## Caenorhabditis elegans gly-4, Polypeptide N-acetylgalactosaminyltransferase 4

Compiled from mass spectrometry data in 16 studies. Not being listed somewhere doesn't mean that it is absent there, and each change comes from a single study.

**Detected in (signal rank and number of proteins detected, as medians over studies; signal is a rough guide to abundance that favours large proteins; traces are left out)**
- intestine — rank 1300 of 2100 (1 study)
- L4 larva — rank 2200 of 6000 (1 study)
- larva — rank 2100 of 3300 (1 study)
- whole organism — rank 2500 of 4500 (4 studies, 2200 to 3000)
- whole animal — rank 2900 of 5500 (2 studies, 2600 to 3200)
- young adult — rank 2800 of 4900 (1 study)
- whole body — rank 2900 of 5200 (6 studies, 2400 to 3400)

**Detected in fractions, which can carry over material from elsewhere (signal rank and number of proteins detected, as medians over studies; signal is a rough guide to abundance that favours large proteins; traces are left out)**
- L4 larva, mitochondria — rank 810 of 5900 (1 study)

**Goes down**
- added Sip1 vs no added chaperone [soluble fraction of lysate from non-synchronized hsp-17 deletion Caenorhabditis elegans heated at 37 °C]: 1.7-fold (n=4)
- daf-2(e1370) vs wild type, both at day 15 of adulthood [whole adult C. elegans worms]: 2-fold (n=4)

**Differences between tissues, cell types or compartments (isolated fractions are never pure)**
- gonad vs intestine, single-worm tissue [Caenorhabditis elegans]: quantified only in intestine, 1 worm (n=6)
- gonad vs intestine, tissue pooled from five worms [Caenorhabditis elegans]: quantified only in intestine, 5 worms (n=4)